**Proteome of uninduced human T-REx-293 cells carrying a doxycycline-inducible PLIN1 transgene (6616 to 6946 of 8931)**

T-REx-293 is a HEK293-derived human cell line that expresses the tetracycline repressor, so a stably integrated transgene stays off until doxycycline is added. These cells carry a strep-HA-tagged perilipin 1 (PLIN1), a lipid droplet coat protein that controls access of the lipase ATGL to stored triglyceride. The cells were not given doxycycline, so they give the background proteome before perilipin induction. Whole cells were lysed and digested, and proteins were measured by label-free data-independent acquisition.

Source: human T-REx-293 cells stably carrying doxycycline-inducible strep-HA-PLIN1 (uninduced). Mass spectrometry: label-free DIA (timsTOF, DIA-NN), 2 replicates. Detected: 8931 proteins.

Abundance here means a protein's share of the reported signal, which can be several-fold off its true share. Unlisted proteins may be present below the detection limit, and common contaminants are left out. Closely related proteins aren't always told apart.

RAPH1: 13 ppm; DEAF1: 13 ppm; KYNU: 13 ppm, seen in 1 of 2; TPRN: 13 ppm; FAM241B: 13 ppm; FOXP4: 13 ppm; LRP8: 13 ppm; PLA2G4A: 13 ppm; GMEB1: 13 ppm; LDB1: 13 ppm; SCN3A: 13 ppm; CAMKK2: 13 ppm; NCOA6: 13 ppm; DYNC2I1: 13 ppm; MAP3K3: 13 ppm; MAPKAPK2: 13 ppm.
CAMKMT: 13 ppm; ARHGAP11A: 13 ppm; DOT1L: 13 ppm; PIKFYVE: 13 ppm; DEPDC1B: 13 ppm; MED26: 13 ppm; ZFYVE21: 13 ppm; FOXO1: 13 ppm; JCAD: 13 ppm; SLC15A4: 13 ppm; PARP16: 13 ppm; ARID3A: 13 ppm; RIPK1: 13 ppm; HMGCR: 13 ppm; MYSM1: 13 ppm; KYAT1: 13 ppm.
EIF2AK3: 13 ppm; ARHGAP19: 13 ppm; CCNT2: 13 ppm; CCDC171: 13 ppm; ADNP2: 13 ppm; RPUSD4: 13 ppm; CNOT6: 13 ppm; NCOA7: 13 ppm; ZBTB17: 13 ppm; ADAM15: 13 ppm; ANKS6: 13 ppm; RBAK: 13 ppm; TFE3: 13 ppm; GPATCH2: 13 ppm; ZER1: 13 ppm; PAAT: 13 ppm.
ODF2: 13 ppm; KDM6B: 13 ppm; OSBPL1A: 13 ppm; CPS1: 13 ppm; DIS3L2: 13 ppm; KLHL26: 13 ppm; FBXO5: 13 ppm; TMEM177: 13 ppm; CLMN: 13 ppm; NBEAL2: 13 ppm; CCDC14: 13 ppm; DENND1A: 13 ppm; RGS19: 13 ppm; CEP78: 13 ppm; PXDN: 13 ppm; RPGR: 13 ppm.
H6PD: 13 ppm; PTPN3: 13 ppm; PAN3: 13 ppm; INO80: 13 ppm; GABARAPL1: 13 ppm; CCHCR1: 13 ppm; BECN1: 13 ppm; DCAF12: 13 ppm; SIKE1: 13 ppm; ZNF316: 13 ppm; KCTD6: 13 ppm; DIPK1A: 13 ppm; EEIG2: 13 ppm; RTTN: 13 ppm; SERPINE1: 13 ppm; LZTR1: 13 ppm.
VPS13D: 13 ppm; KLHL11: 13 ppm; ZDHHC18: 13 ppm; RECQL4: 13 ppm; IL17RA: 13 ppm; DDHD1: 13 ppm; GRAMD2B: 13 ppm; SUSD5: 13 ppm; SPG7: 13 ppm; MARCHF7: 13 ppm; HOXC9: 13 ppm; KCTD10: 13 ppm; ZNF580: 13 ppm; TCF4: 13 ppm; GMEB2: 13 ppm; HPS3: 13 ppm.
GPC1: 13 ppm; PRMT6: 13 ppm; TEAD1: 13 ppm; ENOSF1: 13 ppm; KSR1: 13 ppm; OSBPL7: 13 ppm; MASTL: 13 ppm; ANKRD16: 13 ppm; ABCB8: 13 ppm; KDM3A: 13 ppm; LSM11: 13 ppm; MTRF1: 13 ppm; DVL1: 13 ppm; VWA5A: 13 ppm, seen in 1 of 2; MAST3: 13 ppm; CENPN: 13 ppm.
MAN2A2: 13 ppm; NUMBL: 13 ppm; GRB10: 13 ppm; TPGS1: 13 ppm; GFER: 13 ppm; TFPT: 13 ppm; LRRC8D: 13 ppm; ZNF518A: 13 ppm; PLD6: 13 ppm; WNK2: 13 ppm; NES: 13 ppm; LZTS2: 13 ppm; MSL3: 13 ppm; TTC39A: 13 ppm; CAMK4: 13 ppm; GAB1: 13 ppm.
PHACTR2: 13 ppm; ZNF850: 13 ppm; CDR2L: 13 ppm; LIAS: 13 ppm; SLC9A1: 13 ppm; HDAC4: 13 ppm; KANK1: 13 ppm; NEK4: 13 ppm; YJU2B: 13 ppm; REL: 13 ppm; ERF: 13 ppm; NRXN3: 13 ppm; UGCG: 13 ppm; BAHD1: 13 ppm; PXN: 13 ppm; THUMPD2: 13 ppm.
CADPS2: 13 ppm; RPE: 13 ppm; PHLDB2: 13 ppm; PLXNA2: 13 ppm; PDE3B: 13 ppm; ARL13B: 13 ppm; CENPP: 13 ppm; MANBA: 13 ppm; PAFAH2: 13 ppm; GDPGP1: 13 ppm; C3orf33: 13 ppm; EPHX4: 13 ppm; CALCOCO1: 13 ppm; NBR1: 13 ppm; ZFYVE26: 13 ppm; ARL6: 13 ppm.
IQSEC1: 13 ppm; NHEJ1: 13 ppm; C1orf21: 13 ppm; FADD: 13 ppm; COLGALT2: 13 ppm; CDPF1: 13 ppm; DLG5: 12 ppm; PPP2R3C: 12 ppm; DPH6: 12 ppm; CENPO: 12 ppm; TMT1B: 12 ppm; ISL2: 12 ppm; RNF187: 12 ppm; RASA3: 12 ppm; C3: 12 ppm; ACVR2A: 12 ppm.
CFAP53: 12 ppm, seen in 1 of 2; VPS41: 12 ppm; MED28: 12 ppm; ALG14: 12 ppm; USP34: 12 ppm; CDT1: 12 ppm; ARHGEF16: 12 ppm; GTF2A2: 12 ppm, seen in 1 of 2; SLC39A6: 12 ppm; PLD1: 12 ppm; MAP1A: 12 ppm; RAB6D/RAB6C: 12 ppm; PPP1R11: 12 ppm; TXNRD3: 12 ppm; AKAP13: 12 ppm; HOXB6: 12 ppm.
RAD9A: 12 ppm; TXNL4B: 12 ppm; STK11: 12 ppm; SOWAHC: 12 ppm; MARVELD2: 12 ppm; KIAA0930: 12 ppm; ZNF608: 12 ppm; SLC25A39: 12 ppm; ZNFX1: 12 ppm; PGAP1: 12 ppm; EMSY: 12 ppm; LIMCH1: 12 ppm; MCC: 12 ppm; TGFB1: 12 ppm; PICK1: 12 ppm; FAM118B: 12 ppm.
STXBP5: 12 ppm; CYLD: 12 ppm; TMEM164: 12 ppm; AMPH: 12 ppm; PIGQ: 12 ppm; SAC3D1: 12 ppm; ELF1: 12 ppm; ATP8A1: 12 ppm; BIRC2: 12 ppm; EFR3A: 12 ppm; PPM1H: 12 ppm; IFT57: 12 ppm; PPP1R35: 12 ppm; TMEM39B: 12 ppm; F2RL1: 12 ppm; ALAD: 12 ppm.
DCAF10: 12 ppm; ZNF224: 12 ppm; KANSL3: 12 ppm; SGK3: 12 ppm; SAP30L: 12 ppm; RWDD2B: 12 ppm; IRS2: 12 ppm; SMIM20: 12 ppm; PGBD5: 12 ppm; FAM83H: 12 ppm; EXO1: 12 ppm; MSL2: 12 ppm; ASTE1: 12 ppm; NCKAP5: 12 ppm; PCIF1: 12 ppm; RBMS2: 12 ppm.
ARMC9: 12 ppm; DECR1: 12 ppm; MIGA1: 12 ppm; PPM1E: 12 ppm; MCFD2: 12 ppm, seen in 1 of 2; LARP1B: 12 ppm; GALNT4: 12 ppm; PECR: 12 ppm; TMEM63B: 12 ppm; ANKRD13D: 12 ppm; SMIM13: 12 ppm; RNF115: 12 ppm; STAT2: 12 ppm; COQ4: 12 ppm; POLR2M: 12 ppm; PIGN: 12 ppm.
TYK2: 12 ppm; WWP1: 12 ppm; NABP2: 12 ppm; TSKU: 12 ppm; PATZ1: 12 ppm; GTF2A1: 12 ppm; CISD3: 12 ppm; NHSL1: 12 ppm; MLX: 12 ppm; CEP350: 12 ppm; BOD1: 12 ppm; RASSF8: 12 ppm; DMWD: 12 ppm; PTCD2: 12 ppm; ARHGAP12: 12 ppm; RNF34: 12 ppm.
MTUS1: 12 ppm; LYRM1: 12 ppm; ADA: 12 ppm; MICAL2: 12 ppm; UBL3: 12 ppm; SMIM8: 12 ppm; SAMD11: 12 ppm; LGALSL: 12 ppm; NIPA1: 12 ppm; TTC39C: 12 ppm; EIF4EBP2: 12 ppm; CMIP: 12 ppm; TRIM21: 12 ppm; DECR2: 12 ppm; PHLPP1: 12 ppm; SALL1: 12 ppm.
CIC: 12 ppm; PANK3: 12 ppm; KIAA0586: 12 ppm; F8A1: 12 ppm; HSF1: 12 ppm; GNA12: 12 ppm; SOX2: 12 ppm; CRYL1: 12 ppm; STARD9: 12 ppm; APPBP2: 12 ppm; CSNK1G1: 12 ppm; PAM: 12 ppm; KDM4A: 12 ppm; ARID4A: 12 ppm; METTL8: 12 ppm; ARRB1: 12 ppm.
ABRAXAS1: 12 ppm; SH3BP1: 12 ppm; TRAF4: 12 ppm; UST: 12 ppm; RIGI: 12 ppm; HPD: 12 ppm; PRKD2: 12 ppm; IFNGR1: 12 ppm; RPGRIP1L: 12 ppm; SCNM1: 12 ppm; LIN54: 12 ppm; SGMS1: 12 ppm; RAB39B: 12 ppm; RFX7: 12 ppm; RBM47: 12 ppm; OGFRL1: 12 ppm.
GGNBP2: 12 ppm; SLC1A1: 12 ppm; QSOX1: 12 ppm; DAB2IP: 12 ppm; ABHD17A: 12 ppm; TIMP3: 12 ppm; C2CD4C: 12 ppm; TSPYL2: 12 ppm; ERBB2: 12 ppm; PRKD3: 12 ppm; MADD: 12 ppm.